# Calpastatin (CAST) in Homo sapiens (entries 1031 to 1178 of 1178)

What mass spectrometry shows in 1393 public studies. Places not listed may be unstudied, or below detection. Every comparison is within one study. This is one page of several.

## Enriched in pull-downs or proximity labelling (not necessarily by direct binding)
- human 293T cells expressing APEX2 alone or APEX2-tagged ER exit site components; APEX2-SEC24A vs APEX2 alone, in parental cells: quantified only in PAR SEC24A (n=4)
- human 293T cells expressing APEX2 alone or APEX2-tagged ER exit site components; APEX2-SEC12 vs APEX2 alone, in TECPR2 mutant cells: quantified only in MUT SEC12 (n=4)
- human 293T cells expressing APEX2 alone or APEX2-tagged ER exit site components; APEX2-SEC13 vs APEX2 alone, in TECPR2 mutant cells: quantified only in MUT SEC13 (n=4); this study has 3 more such comparisons
- human L3.6pl pancreatic cancer cells; 3D spheroids (tumor-initiating cell enriched) vs 2D culture: 1.7x (n=2)
- human L3.6sl pancreatic cancer cells; 3D spheroids (tumor-initiating cell enriched) vs 2D culture: 1.8x (n=2)
- streptavidin pull-downs of biotinylated proteins from human MRC-5/hTERT lung fibroblasts expressing TurboID fusions; IFNAR2-TurboID vs Lyn11-GFP-TurboID, no IFN-α2: 3.4x (n=3)
- streptavidin pull-downs of biotinylated proteins from human MRC-5/hTERT lung fibroblasts expressing TurboID fusions; IFNAR2-TurboID vs Lyn11-GFP-TurboID, both with IFN-α2 for 60 min: 7x (n=3)
- streptavidin pull-downs of biotinylated proteins from human RPE1 cells stably expressing mCherry-p62; miniTurbo-mCherry-p62 proximity labelling vs mCherry-p62 without miniTurbo: 2.2x (n=4)
- streptavidin pull-downs from human SH-SY5Y cells stably expressing myc-APEX2-CCNF; APEX2-CCNF biotinylation with biotin-phenol vs without biotin-phenol: quantified only in with biotin-phenol (n=3)
- streptavidin pull-downs of biotin-phenol-labeled proteins from human UW228 medulloblastoma cells expressing FRS2 fusions; FRS2-APEX2 pull-down vs FRS2-mNeonGreen no-APEX control, in serum-free medium: 6.8x (n=3)

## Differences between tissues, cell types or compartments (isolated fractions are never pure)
- Homo sapiens; embryonal carcinoma cells vs foreskin fibroblasts: 13x lower (n=3)
- guanidine-HCl extracts of thoracic aortic aneurysm tissue from patients; heparin cation exchange peak vs protein extract: 6.2x higher (n=4)
- Homo sapiens CD4+ T cells; nucleus vs cytosol, resting cells: 4.6x lower (n=3)
- Homo sapiens CD4+ T cells; membrane/organelle fraction vs cytosol, resting cells: 2.8x lower (n=3)
- cortical brain tissue of healthy adult humans; isolated cerebral vessels vs bulk cortical tissue: 2.9x lower (n=4)
- Homo sapiens cultured cells; nucleus vs cytoplasm in mock-infected cells: 17x lower (n=4)
- Homo sapiens; cultured fibroblasts vs cultured keratinocytes: 4x lower (n=5)
- Homo sapiens; embryonic stem cells vs foreskin fibroblasts: 15x lower (n=3)
- laser-microdissected epithelial cells from human fallopian tube lesions and high-grade serous carcinoma; FOXJ1-positive vs FOXJ1-negative epithelium: 2x higher (n=25)
- laser-capture microdissected formalin-fixed lung tissue from humans; fibroblastic foci vs IPF alveoli: 1.9x higher (n=12)
- Homo sapiens; fibroblasts vs iPSCs: 9.7x higher (n=3)
- Homo sapiens; foreskin fibroblasts vs H9 embryonic stem cells: 3.9x higher (n=3)
- Homo sapiens; foreskin fibroblasts vs HS980 embryonic stem cells: 4.1x higher (n=3)
- Homo sapiens foreskin fibroblasts; nuclear vs cytoplasmic fraction, mock-infected: 5.5x lower (n=3)
- Homo sapiens HEK293F cells; nuclear fraction vs cytoplasmic fraction: 6x lower (n=4)
- Homo sapiens; HepG2 cells vs PH5CH hepatocytes: 3.2x lower (n=3)
- Homo sapiens; HT-29 cells vs iPSCs: 3.4x higher (n=3)
- Homo sapiens; HUVECs vs iPSCs: 28x higher (n=3)
- Homo sapiens; KURAMOCHI vs NIHOVCAR3 cells: 1.5x lower (n=6)
- Homo sapiens; KURAMOCHI vs CAOV3 cells: 2.4x lower (n=6)
- Homo sapiens; liver sinusoidal endothelial cells vs hepatocytes: 2x higher (n=3)
- Homo sapiens; MCF-7 vs HEK293 cells: 1.8x higher (n=3)
- extracellular vesicles from human MDA-MB-231 breast cancer cells; MoVes vs small EVs: 2.2x higher (n=3)
- human neural stem cells; nucleus vs whole cell input: 1.9x lower (n=4)
- human neural stem cells; nucleus vs cytosol: 2.3x lower (n=4)
- Homo sapiens; RKO cells vs iPSCs: 6x higher (n=3)
- Homo sapiens; skull vs pelvis: 1.6x higher (n=15)
- Homo sapiens; tumor cell compartment vs stroma compartment, primary tumor: 3.1x higher (n=12)
- human SW480 colorectal cancer cells; small membrane-bound remnants vs cell lysate: 1.6x lower (n=3)
- human SW620 colorectal cancer cells; small membrane-bound remnants vs cell lysate: quantified only in SW620 lysate (n=3)
- Homo sapiens trophectoderm stem cells; extracellular vesicles vs whole cell lysate: 3.2x lower (n=6)

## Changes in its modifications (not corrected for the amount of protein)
- K146 acetylation (P20810): human HAP1 cells; HDAC3 knockout with catalytically inactive HDAC3 vs wild type: 1.4x lower (n=3)
- K452 ubiquitylation (GlyGly on lysine) (P20810): left atrial appendage tissue of patients undergoing cardiac valve surgery; atrial fibrillation vs sinus rhythm: 2.2x lower (n=3)
- K487 ubiquitylation (GlyGly on lysine) (P20810): left atrial appendage tissue of patients undergoing cardiac valve surgery; atrial fibrillation vs sinus rhythm: 1.9x lower (n=3)
- K95 acetylation (P20810): human JJN3 multiple myeloma cells; KANSL2 knockout vs wild type: 1.4x lower (n=4)
- S133 phosphorylation (P20810): human cardiac myocytes (HCM) in culture; 10% serum (10 min) vs untreated: 2x higher (n=4)
- S133 phosphorylation (P20810): human primary CD8+ T cells; prostaglandin E2 vs untreated: 4.2x higher (n=5)
- S133 phosphorylation (P20810): human NCI-H358 lung cancer cells; MRTX1257 (72 h) vs DMSO: 1.6x higher (n=4)
- S133 phosphorylation (P20810): human HaCaT cells; 10% serum (10 min) vs untreated: 2x higher (n=4)
- S133 phosphorylation (P20810): human HCT116 cells; Salmonella infection (2 h) vs uninfected: 2.1x lower (n=3)
- S133 phosphorylation (P20810): human hepatocellular carcinoma cells, phosphopeptide-enriched; glucagon vs vehicle: 5.1x higher (n=4)
- S133 phosphorylation (P20810): human MIA PaCa-2 cells; 10% serum (10 min) vs untreated: 2.5x higher (n=4)
- S133 phosphorylation (P20810): human ML-1 cells; 10% serum (10 min) vs untreated: 2.2x higher (n=4)
- S133 phosphorylation (P20810): human OVCAR5 ovarian cancer cells; cisplatin for 24 h vs untreated, V5 control cells: 2.1x lower (n=4)
- S133 phosphorylation (P20810): human OVCAR5 ovarian cancer cells; cisplatin for 24 h vs untreated, V5-CT45 cells: 3.7x lower (n=4)
- S133 phosphorylation (P20810): human PANC-1 pancreatic carcinoma cells; vvDD-IL2 vaccinia virus infection vs mock: 2.3x lower (n=4)
- S133 phosphorylation (P20810): human RPE-1 retinal pigment epithelial cells; kinase-dead DYRK1A(K188R)-SFB vs wild-type DYRK1A-SFB overexpression: 1.9x higher (n=4)
- S133 phosphorylation (P20810): differentiated human SGBS adipocytes at day 12; 2 µM rosiglitazone vs solvent control: 1.9x higher (n=4)
- S133 phosphorylation (P20810): differentiated human SGBS adipocytes at day 12 vs human SGBS preadipocytes; differentiated adipocytes (solvent) vs preadipocytes: 4.5x lower (n=4)
- S133 phosphorylation (P20810): human SW-480 colorectal adenocarcinoma cells; LB-100 (4 µM, 12 h) vs untreated: 6x higher (n=4)
- S237 phosphorylation (P20810): differentiated human SGBS adipocytes at day 12; 2 µM rosiglitazone vs solvent control: 5.1x higher (n=4)
- S243 phosphorylation (P20810): human NCI-H358 lung cancer cells; MRTX1257 (24 h) vs DMSO: 1.4x lower (n=4)
- S243 phosphorylation (P20810): human foreskin fibroblast HFF-1 cells; monkeypox virus infection (24 h) vs mock: 2.1x higher (n=5)
- S243 phosphorylation (P20810): human MIA PaCa-2 pancreatic cancer cells; MRTX1257 (24 h) vs DMSO: 1.3x lower (n=4)
- S243 phosphorylation (P20810): human MM.1S multiple myeloma cells; z-VAD-FMK added to carfilzomib vs carfilzomib alone: 2.1x higher (n=3)
- S243 phosphorylation (P20810): human retinal pigment epithelial cells; USP7 inhibitor (2 h) vs untreated: 1.9x lower (n=3)
- S243 phosphorylation (P20810): human retinal pigment epithelial cells; USP7 inhibitor (4 h) vs untreated: 2.4x lower (n=2)
- S243 phosphorylation (P20810): differentiated human SGBS adipocytes at day 12; 2 µM rosiglitazone vs solvent control: 4x higher (n=4)
- S243 phosphorylation (P20810): human skin-derived mast cells cultured from skin; SCF (8 min) vs untreated: 9.8x higher (n=3)
- S243 phosphorylation (P20810): human skin-derived mast cells cultured from skin; SCF (30 min) vs untreated: 13x higher (n=3)
- S243 phosphorylation (P20810): human skin-derived mast cells cultured from foreskin tissue; SCF (8 min) vs untreated: 9.8x higher (n=3)
- S243 phosphorylation (P20810): human skin-derived mast cells cultured from foreskin tissue; SCF (30 min) vs untreated: 13x higher (n=3)
- S243 phosphorylation (P20810): human pluripotent stem cells differentiating into cerebral organoids; 8 days vs 0 min of differentiation: 1.6x lower (n=4)
- S243 phosphorylation (P20810): CMAS knockout THP-1 macrophages stimulated with LPS; lipid-tethered Siglec-9 glycopolypeptide vs vehicle, both with LPS for 5 min: 2.2x higher (n=3)
- S295 phosphorylation (P20810): human cardiac myocytes (HCM) in culture; 10% serum (10 min) vs untreated: 3.8x higher (n=4)
- S295 phosphorylation (P20810): human HaCaT cells; 10% serum (10 min) vs untreated: 7.3x higher (n=4)
- S297 phosphorylation (P20810): human DLD-1 cells; 10% serum (10 min) vs untreated: 2.2x lower (n=4)
- S297 phosphorylation (P20810): human HaCaT cells; 10% serum (10 min) vs untreated: 3.8x higher (n=4)
- S297 phosphorylation (P20810): human ML-1 cells; 10% serum (10 min) vs untreated: 2.2x lower (n=4)
- S297 phosphorylation (P20810): human retinal pigment epithelial cells; okadaic acid vs untreated: 1.6x higher (n=3)
- S297 phosphorylation (P20810): human RPE1 epithelial cells; DYRK1B-SFB overexpression (doxycycline, 36 h) vs DYRK1B control line: 3x higher (n=2)
- S311 phosphorylation (P20810): human retinal pigment epithelial cells; okadaic acid vs untreated: 3.9x higher (n=3)
- S364 phosphorylation (P20810): human NCI-H358 lung cancer cells; MRTX1257 (24 h) vs DMSO: 2.5x lower (n=4)
- S364 phosphorylation (P20810): human HCT116 cells; Salmonella infection (30 min) vs uninfected: 1.9x lower (n=3)
- S364 phosphorylation (P20810): human pancreatic ductal adenocarcinoma cells; copanlisib plus subasumstat (24 h) vs vehicle control (24 h): 1.7x higher (n=3)
- S364 phosphorylation (P20810): human skin-derived mast cells cultured from skin; SCF (30 min) vs untreated: quantified only in SCF 30 min (n=3)
- S364 phosphorylation (P20810): human skin-derived mast cells cultured from foreskin tissue; SCF (30 min) vs untreated: quantified only in SCF 30 min (n=3)
- S364 phosphorylation (P20810): human WM239a melanoma cells stably expressing BRAF V600E; trametinib (1 µM, 2 h) vs DMSO: 3.6x lower (n=4)
- S366 phosphorylation (P20810): human BL-2 Burkitt lymphoma cells; 30 min anti-IgM stimulation vs unstimulated, both with DMSO solvent: 2.3x higher (n=2)
- S366 phosphorylation (P20810): human NCI-H358 lung cancer cells; MRTX1257 (24 h) vs DMSO: 1.8x lower (n=4)
- S366 phosphorylation (P20810): human HCT116 cells; Salmonella infection (30 min) vs uninfected: 2.9x higher (n=3)
- S366 phosphorylation (P20810): human HCT116 cells; Salmonella infection (2 h) vs uninfected: 1.7x higher (n=3)
- S366 phosphorylation (P20810): human HCT116 cells; Salmonella infection for 2 h vs 30 min: 1.7x lower (n=3)
- S366 phosphorylation (P20810): human HEK293 cells; 14H SGK inhibitor vs DMSO, both with IGF1: 4.1x lower (n=3)
- S366 phosphorylation (P20810): human MIA PaCa-2 pancreatic cancer cells; MRTX1257 (24 h) vs DMSO: 1.5x higher (n=4)
- S366 phosphorylation (P20810): human OVCAR5 ovarian cancer cells; cisplatin for 24 h vs untreated, V5-CT45 cells: quantified only in CT45 cisplatin 24h (n=4)
- S366 phosphorylation (P20810): human pancreatic ductal adenocarcinoma cells; copanlisib (24 h) vs vehicle control (24 h): 2.4x lower (n=3)
- S366 phosphorylation (P20810): human pancreatic ductal adenocarcinoma cells; copanlisib plus subasumstat (24 h) vs vehicle control (24 h): 2.3x lower (n=3)
- S366 phosphorylation (P20810): human retinal pigment epithelial cells; USP7 inhibitor (2 h) vs untreated: 3.9x lower (n=3)
- S366 phosphorylation (P20810): human retinal pigment epithelial cells; USP7 inhibitor (4 h) vs untreated: 4.9x lower (n=2)
- S366 phosphorylation (P20810): human retinal pigment epithelial cells; okadaic acid vs untreated: 5.8x higher (n=3)
- S366 phosphorylation (P20810): differentiated human SGBS adipocytes at day 12 vs human SGBS preadipocytes; differentiated adipocytes (solvent) vs preadipocytes: 4.6x lower (n=4)
- S366 phosphorylation (P20810): human skin-derived mast cells cultured from skin; SCF (8 min) vs untreated: quantified only in SCF 8 min (n=3)
- S366 phosphorylation (P20810): human skin-derived mast cells cultured from skin; SCF (30 min) vs untreated: quantified only in SCF 30 min (n=3)
- S366 phosphorylation (P20810): human skin-derived mast cells cultured from foreskin tissue; SCF (8 min) vs untreated: quantified only in SCF 8 min (n=3)
- S366 phosphorylation (P20810): human skin-derived mast cells cultured from foreskin tissue; SCF (30 min) vs untreated: quantified only in SCF 30 min (n=3)
- S366 phosphorylation (P20810): human U251 glioblastoma cells; 10 µM ALGERNON (72 h) vs untreated: 1.7x higher (n=4)
- S373 phosphorylation (P20810): human NCI-H358 lung cancer cells; MRTX1257 (24 h) vs DMSO: 1.3x higher (n=4)
- S373 phosphorylation (P20810): human PANC-1 pancreatic carcinoma cells; vvDD-IL2 vaccinia virus infection vs mock: 7.3x higher (n=4)
- S440 phosphorylation (P20810): washed blood platelets from healthy adult volunteers; CRP-XL (10 µg/ml, 5 min) vs resting: 1.4x higher (n=5)
- S440 phosphorylation (P20810): human HaCaT cells; 10% serum (10 min) vs untreated: 3.2x higher (n=4)
- S440 phosphorylation (P20810): human PANC-1 pancreatic carcinoma cells; vvDD-IL2 vaccinia virus infection vs mock: 3.3x higher (n=4)
- S440 phosphorylation (P20810): human retinal pigment epithelial cells; USP7 inhibitor (2 h) vs untreated: 2x lower (n=3)
- S440 phosphorylation (P20810): human retinal pigment epithelial cells; USP7 inhibitor (4 h) vs untreated: 2x lower (n=2)
- S499 phosphorylation (P20810): human cardiac myocytes (HCM) in culture; 10% serum (10 min) vs untreated: 2.3x higher (n=4)
- S499 phosphorylation (P20810): human HaCaT cells; 10% serum (10 min) vs untreated: 3.5x higher (n=4)
- S499 phosphorylation (P20810): human ML-1 cells; 10% serum (10 min) vs untreated: 2x higher (n=4)
- S499 phosphorylation (P20810): human pancreatic islets from an organ donor; GLP-1 (100 nM) vs buffer with 10 mM glucose: 3.5x higher (n=4)
- S499 phosphorylation (P20810): human pancreatic islets from an organ donor; semaglutide (100 nM) vs buffer with 10 mM glucose: 3.1x higher (n=4)
- S516 phosphorylation (P20810): human PANC-1 pancreatic carcinoma cells; vvDD-IL2 vaccinia virus infection vs mock: 2.6x higher (n=4)
- S52 phosphorylation (P20810): human PANC-1 pancreatic carcinoma cells; vvDD-IL2 vaccinia virus infection vs mock: 3.8x higher (n=4)
- S527 phosphorylation (P20810): human retinal pigment epithelial cells; okadaic acid vs untreated: 11x higher (n=3)
- S544 phosphorylation (P20810): human PANC-1 pancreatic carcinoma cells; vvDD-IL2 vaccinia virus infection vs mock: 1.3x higher (n=4)
- S561 phosphorylation (P20810): human SW-480 colorectal adenocarcinoma cells; LB-100 (4 µM, 12 h) vs untreated: 2.5x higher (n=4)
- S575 phosphorylation (P20810): left ventricle myocardium of adult humans; advanced heart failure vs non-failing control: 2.2x lower (n=8)
- S575 phosphorylation (P20810): human OVCAR5 ovarian cancer cells; cisplatin for 24 h vs untreated, V5-CT45 cells: 1.7x lower (n=4)
- S575 phosphorylation (P20810): human retinal pigment epithelial cells; USP7 inhibitor (2 h) vs untreated: 1.5x lower (n=3)
- S575 phosphorylation (P20810): human retinal pigment epithelial cells; USP7 inhibitor (4 h) vs untreated: 1.6x lower (n=2)
- S575 phosphorylation (P20810): differentiated human SGBS adipocytes at day 12; 2 µM rosiglitazone vs solvent control: 1.6x lower (n=4)
- S575 phosphorylation (P20810): differentiated human SGBS adipocytes at day 12 vs human SGBS preadipocytes; differentiated adipocytes (solvent) vs preadipocytes: 1.7x higher (n=4)
- S577 phosphorylation (P20810): human HaCaT cells; 10% serum (10 min) vs untreated: 26x higher (n=4)
- S577 phosphorylation (P20810): human foreskin fibroblast HFF-1 cells; monkeypox virus infection (24 h) vs mock: 4.7x higher (n=5)
- S577 phosphorylation (P20810): human PANC-1 pancreatic carcinoma cells; vvDD-IL2 vaccinia virus infection vs mock: 2.9x higher (n=4)
- S655 phosphorylation (P20810): human foreskin fibroblast HFF-1 cells; monkeypox virus infection (24 h) vs mock: quantified only in MPXV 24 h (n=5)
- S655 phosphorylation (P20810): human PANC-1 pancreatic carcinoma cells; vvDD-IL2 vaccinia virus infection vs mock: 2.2x higher (n=4)
- S71 phosphorylation (P20810): human PANC-1 pancreatic carcinoma cells; vvDD-IL2 vaccinia virus infection vs mock: 1.6x lower (n=4)
- S71 phosphorylation (P20810): human pancreatic ductal adenocarcinoma cells; copanlisib plus subasumstat (24 h) vs vehicle control (24 h): 1.7x higher (n=3)
- S75 phosphorylation (P20810): human PANC-1 pancreatic carcinoma cells; vvDD-IL2 vaccinia virus infection vs mock: 1.6x higher (n=4)
- S87 phosphorylation (P20810): human MIA PaCa-2 pancreatic cancer cells; MRTX1257 (24 h) vs DMSO: 2.9x higher (n=4)
- S87 phosphorylation (P20810): human PANC-1 pancreatic carcinoma cells; vvDD-IL2 vaccinia virus infection vs mock: 2.5x higher (n=4)
- T135 phosphorylation (P20810): human cardiac myocytes (HCM) in culture; 10% serum (10 min) vs untreated: 3.8x higher (n=4)
- T135 phosphorylation (P20810): human DLD-1 cells; 10% serum (10 min) vs untreated: 76x higher (n=4)
- T135 phosphorylation (P20810): left ventricle myocardium of adult humans; advanced heart failure vs non-failing control: 3.1x lower (n=8)
- T245 phosphorylation (P20810): differentiated human SGBS adipocytes at day 12; 2 µM rosiglitazone vs solvent control: 2.2x higher (n=4)
- T410 phosphorylation (P20810): human RPE-1 retinal pigment epithelial cells; DYRK1A(WT)-SFB overexpression vs parental: 1.7x lower (n=4)
- T410 phosphorylation (P20810): human RPE-1 retinal pigment epithelial cells; kinase-dead DYRK1A(K188R)-SFB vs wild-type DYRK1A-SFB overexpression: 1.7x higher (n=4)
- T73 phosphorylation (P20810): human OVCAR-8 ovarian cancer cells; brigatinib (2.5 µM, 1 h) vs untreated: 6x lower (n=3)
- T73 phosphorylation (P20810): human OVCAR-8 ovarian cancer cells; brigatinib (2.5 µM, 24 h) vs untreated: 5.4x lower (n=3)